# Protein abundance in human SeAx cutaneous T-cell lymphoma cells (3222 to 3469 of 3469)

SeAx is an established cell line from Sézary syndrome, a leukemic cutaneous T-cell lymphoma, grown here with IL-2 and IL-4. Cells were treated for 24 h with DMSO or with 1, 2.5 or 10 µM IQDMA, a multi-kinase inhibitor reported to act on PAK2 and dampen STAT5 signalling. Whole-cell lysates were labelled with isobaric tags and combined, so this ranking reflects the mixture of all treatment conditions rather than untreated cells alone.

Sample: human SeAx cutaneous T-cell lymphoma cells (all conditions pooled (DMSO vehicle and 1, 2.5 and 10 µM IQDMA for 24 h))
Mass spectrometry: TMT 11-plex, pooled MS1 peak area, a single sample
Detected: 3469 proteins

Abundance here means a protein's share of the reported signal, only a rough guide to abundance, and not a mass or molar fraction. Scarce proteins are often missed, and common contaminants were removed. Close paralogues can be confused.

gene,protein_id,description,share (ppm)
PDXP,Q96GD0,Chronophin,1.9
COG6,Q9Y2V7,Conserved oligomeric Golgi complex subunit 6,1.9
INTS5,Q6P9B9,Integrator complex subunit 5,1.9
PPP1R12C,Q9BZL4,Protein phosphatase 1 regulatory subunit 12C,1.9
SH3GLB2,Q9NR46,Endophilin-B2,1.9
DHRS11,Q6UWP2,Dehydrogenase/reductase SDR family member 11,1.9
BIRC5,O15392,Baculoviral IAP repeat-containing protein 5,1.9
TUBB6,Q9BUF5,Tubulin beta-6 chain,1.9
TRAF3IP3,Q9Y228,TRAF3-interacting JNK-activating modulator,1.9
TMEM214,Q6NUQ4,Transmembrane protein 214,1.8
MFN2,O95140,Mitofusin-2,1.8
KRT8,P05787,"Keratin, type II cytoskeletal 8",1.8
MON2,Q7Z3U7,Protein MON2 homolog,1.8
MAD1L1,Q9Y6D9,Mitotic spindle assembly checkpoint protein MAD1,1.8
AVL9,Q8NBF6,Late secretory pathway protein AVL9 homolog,1.8
ASAH1,Q13510,Acid ceramidase,1.8
HAUS3,Q68CZ6,HAUS augmin-like complex subunit 3,1.8
AKAP9,Q99996,A-kinase anchor protein 9,1.8
RIOK1,Q9BRS2,Serine/threonine-protein kinase RIO1,1.8
WDR6,Q9NNW5,tRNA (34-2'-O)-methyltransferase regulator WDR6,1.8
IMPDH1,P20839,Inosine-5'-monophosphate dehydrogenase 1,1.8
CDC34,P49427,Ubiquitin-conjugating enzyme E2 R1,1.8
TSC22D2,O75157,TSC22 domain family protein 2,1.8
B4GALT1,P15291,"Beta-1,4-galactosyltransferase 1",1.8
TTI2,Q6NXR4,TELO2-interacting protein 2,1.8
RBM47,A0AV96,RNA-binding protein 47,1.8
KIF21B,O75037,Kinesin-like protein KIF21B,1.8
CKAP2,Q8WWK9,Cytoskeleton-associated protein 2,1.7
VPS4A,Q9UN37,Vacuolar protein sorting-associated protein 4A,1.7
CTNNA1,P35221,Catenin alpha-1,1.7
BAG5,Q9UL15,BAG family molecular chaperone regulator 5,1.7
NCOA3,Q9Y6Q9,Nuclear receptor coactivator 3,1.7
TANC2,Q9HCD6,Protein TANC2,1.7
MKRN2,Q9H000,E3 ubiquitin-protein ligase makorin-2,1.7
RDH14,Q9HBH5,Retinol dehydrogenase 14,1.7
TRIP11,Q15643,Thyroid receptor-interacting protein 11,1.7
ARMCX3,Q9UH62,Armadillo repeat-containing X-linked protein 3,1.7
POMK,Q9H5K3,Protein O-mannose kinase,1.7
DOCK7,Q96N67,Dedicator of cytokinesis protein 7,1.7
GCLC,P48506,Glutamate--cysteine ligase catalytic subunit,1.7
C11orf54,Q9H0W9,Ester hydrolase C11orf54,1.7
NT5C3A,Q9H0P0,Cytosolic 5'-nucleotidase 3A,1.7
ANGEL2,Q5VTE6,Protein angel homolog 2,1.7
FBXO22,Q8NEZ5,F-box only protein 22,1.7
ATP6V1G1,O75348,V-type proton ATPase subunit G 1,1.7
ALG2,Q9H553,"Alpha-1,3/1,6-mannosyltransferase ALG2",1.7
RFT1,Q96AA3,Man(5)GlcNAc(2)-PP-dolichol translocation protein RFT1,1.7
ACTA1,P68133,"Actin, alpha skeletal muscle",1.6
STX12,Q86Y82,Syntaxin-12,1.6
CDK5RAP1,Q96SZ6,Mitochondrial tRNA methylthiotransferase CDK5RAP1,1.6
DHX8,Q14562,ATP-dependent RNA helicase DHX8,1.6
PPIP5K2,O43314,Inositol hexakisphosphate and diphosphoinositol-pentakisphosphate kinase 2,1.6
FBXO7,Q9Y3I1,F-box only protein 7,1.6
SMN1,Q16637,Survival motor neuron protein,1.6
KIF3B,O15066,Kinesin-like protein KIF3B,1.6
TBC1D9B,Q66K14,TBC1 domain family member 9B,1.6
EXOC8,Q8IYI6,Exocyst complex component 8,1.6
ITPR3,Q14573,"Inositol 1,4,5-trisphosphate-gated calcium channel ITPR3",1.6
BORCS5,Q969J3,BLOC-1-related complex subunit 5,1.6
YJU2,Q9BW85,Splicing factor YJU2,1.5
GPR89A,B7ZAQ6,Golgi pH regulator A,1.5
GPR89B,P0CG08,Golgi pH regulator B,1.5
RING1,Q06587,E3 ubiquitin-protein ligase RING1,1.5
NSMCE4A,Q9NXX6,Non-structural maintenance of chromosomes element 4 homolog A,1.5
ARFGEF2,Q9Y6D5,Brefeldin A-inhibited guanine nucleotide-exchange protein 2,1.5
NOL3,O60936,Nucleolar protein 3,1.5
MAVS,Q7Z434,Mitochondrial antiviral-signaling protein,1.5
ITSN1,Q15811,Intersectin-1,1.5
SAP30,O75446,Histone deacetylase complex subunit SAP30,1.5
PLCG1,P19174,"1-phosphatidylinositol 4,5-bisphosphate phosphodiesterase gamma-1",1.5
NDE1,Q9NXR1,Nuclear distribution protein nudE homolog 1,1.5
CCNY,Q8ND76,Cyclin-Y,1.5
LIG4,P49917,DNA ligase 4,1.5
BECN1,Q14457,Beclin-1,1.5
DPP8,Q6V1X1,Dipeptidyl peptidase 8,1.5
SMAD4,Q13485,Mothers against decapentaplegic homolog 4,1.5
CUTC,Q9NTM9,Copper homeostasis protein cutC homolog,1.5
NEK9,Q8TD19,Serine/threonine-protein kinase Nek9,1.5
GCC2,Q8IWJ2,GRIP and coiled-coil domain-containing protein 2,1.4
RNF114,Q9Y508,E3 ubiquitin-protein ligase RNF114,1.4
STK17A,Q9UEE5,Serine/threonine-protein kinase 17A,1.4
EMC10,Q5UCC4,ER membrane protein complex subunit 10,1.4
BTAF1,O14981,TATA-binding protein-associated factor 172,1.4
MCAT,Q8IVS2,"Malonyl-CoA-acyl carrier protein transacylase, mitochondrial",1.4
EXOSC10,Q01780,Exosome complex component 10,1.4
NCAPD3,P42695,Condensin-2 complex subunit D3,1.4
KIF22,Q14807,Kinesin-like protein KIF22,1.4
NCKAP1,Q9Y2A7,Nck-associated protein 1,1.4
MACO1,Q8N5G2,Macoilin,1.4
PABPC1L2A,Q5JQF8,Polyadenylate-binding protein 1-like 2,1.4
ERBIN,Q96RT1,Erbin,1.4
NUF2,Q9BZD4,Kinetochore protein Nuf2,1.4
PDZD11,Q5EBL8,PDZ domain-containing protein 11,1.4
GOSR2,O14653,Golgi SNAP receptor complex member 2,1.4
DNAJC13,O75165,DnaJ homolog subfamily C member 13,1.4
BABAM1,Q9NWV8,BRISC and BRCA1-A complex member 1,1.4
TP63,Q9H3D4,Tumor protein 63,1.4
CYTH3,O43739,Cytohesin-3,1.4
SRP19,P09132,Signal recognition particle 19 kDa protein,1.3
ARPC1A,Q92747,Actin-related protein 2/3 complex subunit 1A,1.3
VPS18,Q9P253,Vacuolar protein sorting-associated protein 18 homolog,1.3
VPS51,Q9UID3,Vacuolar protein sorting-associated protein 51 homolog,1.3
SEC24D,O94855,Protein transport protein Sec24D,1.3
ZFP36L2,P47974,mRNA decay activator protein ZFP36L2,1.3
MSH3,P20585,DNA mismatch repair protein Msh3,1.3
TTC5,Q8N0Z6,Tetratricopeptide repeat protein 5,1.3
HIBADH,P31937,"3-hydroxyisobutyrate dehydrogenase, mitochondrial",1.3
AKT2,P31751,RAC-beta serine/threonine-protein kinase,1.3
ARHGAP17,Q68EM7,Rho GTPase-activating protein 17,1.2
CD151,P48509,CD151 antigen,1.2
CDK4,P11802,Cyclin-dependent kinase 4,1.2
ARHGAP11A,Q6P4F7,Rho GTPase-activating protein 11A,1.2
EHD4,Q9H223,EH domain-containing protein 4,1.2
MORC2,Q9Y6X9,ATPase MORC2,1.2
FAM98A,Q8NCA5,Protein FAM98A,1.2
ARB2A,Q8WUF8,Cotranscriptional regulator ARB2A,1.2
DUS2,Q9NX74,tRNA-dihydrouridine(20) synthase [NAD(P)+]-like,1.2
INTS2,Q9H0H0,Integrator complex subunit 2,1.2
HDAC7,Q8WUI4,Histone deacetylase 7,1.2
DES,P17661,Desmin,1.2
ZFYVE28,Q9HCC9,Lateral signaling target protein 2 homolog,1.2
PEX11B,O96011,Peroxisomal membrane protein 11B,1.2
RBM45,Q8IUH3,RNA-binding protein 45,1.2
MED4,Q9NPJ6,Mediator of RNA polymerase II transcription subunit 4,1.2
HSP90AB3P,Q58FF7,Putative heat shock protein HSP 90-beta-3,1.2
CCDC174,Q6PII3,Coiled-coil domain-containing protein 174,1.2
CLSPN,Q9HAW4,Claspin,1.1
TRIM24,O15164,Transcription intermediary factor 1-alpha,1.1
ABCD1,P33897,ATP-binding cassette sub-family D member 1,1.1
EIF1B,O60739,Eukaryotic translation initiation factor 1b,1.1
HDAC4,P56524,Histone deacetylase 4,1.1
GSE1,Q14687,Genetic suppressor element 1,1.1
TTK,P33981,Dual specificity protein kinase TTK,1.1
SLFN11,Q7Z7L1,Schlafen family member 11,1.1
KPNA1,P52294,Importin subunit alpha-5,1.1
HPS6,Q86YV9,BLOC-2 complex member HPS6,1.1
ORC3,Q9UBD5,Origin recognition complex subunit 3,1.1
PKN1,Q16512,Serine/threonine-protein kinase N1,1.1
NCKAP1L,P55160,Nck-associated protein 1-like,1.1
DCTN4,Q9UJW0,Dynactin subunit 4,1.1
MKLN1,Q9UL63,Muskelin,1.1
ZNF281,Q9Y2X9,Zinc finger protein 281,1.1
VPS13A,Q96RL7,Intermembrane lipid transfer protein VPS13A,1
GOLGA4,Q13439,Golgin subfamily A member 4,1
MTCH1,Q9NZJ7,Mitochondrial carrier homolog 1,1
VARS2,Q5ST30,"Valine--tRNA ligase, mitochondrial",1
RGPD8,O14715,RANBP2-like and GRIP domain-containing protein 8,1
RGPD5,Q99666,RANBP2-like and GRIP domain-containing protein 5/6,1
TRAF3,Q13114,TNF receptor-associated factor 3,1
SMARCD1,Q96GM5,SWI/SNF-related matrix-associated actin-dependent regulator of chromatin subfamily D member 1,0.97
ATP6V0A1,Q93050,V-type proton ATPase 116 kDa subunit a 1,0.97
XRCC4,Q13426,DNA repair protein XRCC4,0.96
PARP4,Q9UKK3,Protein mono-ADP-ribosyltransferase PARP4,0.95
EHBP1,Q8NDI1,EH domain-binding protein 1,0.94
ADGRG1,Q9Y653,Adhesion G-protein coupled receptor G1,0.94
NGLY1,Q96IV0,Peptide-N(4)-(N-acetyl-beta-glucosaminyl)asparagine amidase,0.92
CNOT6L,Q96LI5,CCR4-NOT transcription complex subunit 6-like,0.91
RBM23,Q86U06,Probable RNA-binding protein 23,0.91
YRDC,Q86U90,Threonylcarbamoyl-AMP synthase,0.9
HTRA2,O43464,"Serine protease HTRA2, mitochondrial",0.9
SEC23A,Q15436,Protein transport protein Sec23A,0.9
EXOC3,O60645,Exocyst complex component 3,0.9
CDYL,Q9Y232,Chromodomain Y-like protein,0.89
BLOC1S4,Q9NUP1,Biogenesis of lysosome-related organelles complex 1 subunit 4,0.89
AHCTF1,Q8WYP5,Protein ELYS,0.86
PSMB5,P28074,Proteasome subunit beta type-5,0.84
TARBP1,Q13395,tRNA (guanosine(18)-2'-O)-methyltransferase TARBP1,0.84
UBAP1,Q9NZ09,Ubiquitin-associated protein 1,0.83
PURA,Q00577,Transcriptional activator protein Pur-alpha,0.83
VPS36,Q86VN1,Vacuolar protein-sorting-associated protein 36,0.83
HMMR,O75330,Hyaluronan mediated motility receptor,0.82
KNOP1,Q1ED39,Lysine-rich nucleolar protein 1,0.82
PPP4R1,Q8TF05,Serine/threonine-protein phosphatase 4 regulatory subunit 1,0.82
UBXN6,Q9BZV1,UBX domain-containing protein 6,0.81
TGS1,Q96RS0,Trimethylguanosine synthase,0.8
BRD8,Q9H0E9,Bromodomain-containing protein 8,0.8
EXOSC3,Q9NQT5,Exosome complex component RRP40,0.79
FCHO1,O14526,F-BAR domain only protein 1,0.79
WDR44,Q5JSH3,WD repeat-containing protein 44,0.78
TRIM56,Q9BRZ2,E3 ubiquitin-protein ligase TRIM56,0.78
COG4,Q9H9E3,Conserved oligomeric Golgi complex subunit 4,0.77
PLEKHA5,Q9HAU0,Pleckstrin homology domain-containing family A member 5,0.76
UBQLN2,Q9UHD9,Ubiquilin-2,0.75
POLR2M,P0CAP2,DNA-directed RNA polymerase II subunit GRINL1A,0.75
UBE2D1,P51668,Ubiquitin-conjugating enzyme E2 D1,0.74
UBE2D4,Q9Y2X8,Ubiquitin-conjugating enzyme E2 D4,0.74
AP2A2,O94973,AP-2 complex subunit alpha-2,0.73
KLC4,Q9NSK0,Kinesin light chain 4,0.73
ZNF451,Q9Y4E5,E3 SUMO-protein ligase ZNF451,0.7
DNAJB12,Q9NXW2,DnaJ homolog subfamily B member 12,0.7
MTA3,Q9BTC8,Metastasis-associated protein MTA3,0.68
TLK2,Q86UE8,Serine/threonine-protein kinase tousled-like 2,0.68
HLA-DRB1,P01911,"HLA class II histocompatibility antigen, DRB1 beta chain",0.68
WDR33,Q9C0J8,pre-mRNA 3' end processing protein WDR33,0.67
MTERF3,Q96E29,"Transcription termination factor 3, mitochondrial",0.64
MED15,Q96RN5,Mediator of RNA polymerase II transcription subunit 15,0.63
MAOA,P21397,Amine oxidase [flavin-containing] A,0.62
RRM2B,Q7LG56,Ribonucleoside-diphosphate reductase subunit M2 B,0.62
MRPL54,Q6P161,Large ribosomal subunit protein mL54,0.62
GSTCD,Q8NEC7,Glutathione S-transferase C-terminal domain-containing protein,0.62
MDP1,Q86V88,Magnesium-dependent phosphatase 1,0.61
CHTF18,Q8WVB6,Chromosome transmission fidelity protein 18 homolog,0.6
ITSN2,Q9NZM3,Intersectin-2,0.6
DAPK3,O43293,Death-associated protein kinase 3,0.59
TTC7A,Q9ULT0,Tetratricopeptide repeat protein 7A,0.58
UBR2,Q8IWV8,E3 ubiquitin-protein ligase UBR2,0.57
WDR76,Q9H967,WD repeat-containing protein 76,0.57
ARID3A,Q99856,AT-rich interactive domain-containing protein 3A,0.56
TAOK1,Q7L7X3,Serine/threonine-protein kinase TAO1,0.56
BCL2L13,Q9BXK5,Bcl-2-like protein 13,0.56
GSTM4,Q03013,Glutathione S-transferase Mu 4,0.55
UTP20,O75691,Small subunit processome component 20 homolog,0.54
IFIT5,Q13325,Interferon-induced protein with tetratricopeptide repeats 5,0.54
PCNT,O95613,Pericentrin,0.54
COX15,Q7KZN9,Heme A synthase COX15,0.53
CYP51A1,Q16850,Lanosterol 14-alpha demethylase,0.53
ARHGEF40,Q8TER5,Rho guanine nucleotide exchange factor 40,0.53
SYNE2,Q8WXH0,Nesprin-2,0.52
CD320,Q9NPF0,CD320 antigen,0.52
SNX12,Q9UMY4,Sorting nexin-12,0.51
COG3,Q96JB2,Conserved oligomeric Golgi complex subunit 3,0.51
HSP90AB2P,Q58FF8,Putative heat shock protein HSP 90-beta 2,0.5
OTUD7B,Q6GQQ9,OTU domain-containing protein 7B,0.49
DMXL1,Q9Y485,DmX-like protein 1,0.47
CTBP2,P56545,C-terminal-binding protein 2,0.46
GNPDA2,Q8TDQ7,Glucosamine-6-phosphate deaminase 2,0.43
GLA,P06280,Alpha-galactosidase A,0.43
GMPR2,Q9P2T1,GMP reductase 2,0.41
KCTD10,Q9H3F6,BTB/POZ domain-containing adapter for CUL3-mediated RhoA degradation protein 3,0.4
USP24,Q9UPU5,Ubiquitin carboxyl-terminal hydrolase 24,0.39
ATP13A3,Q9H7F0,Polyamine-transporting ATPase 13A3,0.39
PPP2R5C,Q13362,Serine/threonine-protein phosphatase 2A 56 kDa regulatory subunit gamma isoform,0.38
BLTP2,Q14667,Bridge-like lipid transfer protein family member 2,0.38
ANKRD44,Q8N8A2,Serine/threonine-protein phosphatase 6 regulatory ankyrin repeat subunit B,0.37
MTMR4,Q9NYA4,"Phosphatidylinositol-3,5-bisphosphate 3-phosphatase MTMR4",0.37
TRMT13,Q9NUP7,tRNA:m(4)X modification enzyme TRM13 homolog,0.36
DPH6,Q7L8W6,Diphthine--ammonia ligase,0.36
DDX10,Q13206,Probable ATP-dependent RNA helicase DDX10,0.36
PWWP2A,Q96N64,PWWP domain-containing protein 2A,0.35
SPDL1,Q96EA4,Protein Spindly,0.33
CARMIL2,Q6F5E8,"Capping protein, Arp2/3 and myosin-I linker protein 2",0.32
RPRD1A,Q96P16,Regulation of nuclear pre-mRNA domain-containing protein 1A,0.32
TEX15,Q9BXT5,Testis-expressed protein 15,0.22
ASAP1,Q9ULH1,"Arf-GAP with SH3 domain, ANK repeat and PH domain-containing protein 1",0.21
ATP11B,Q9Y2G3,Phospholipid-transporting ATPase IF,0.2
GTF3C5,Q9Y5Q8,General transcription factor 3C polypeptide 5,0.16
CCNL1,Q9UK58,Cyclin-L1,0.15
XPO6,Q96QU8,Exportin-6,0.092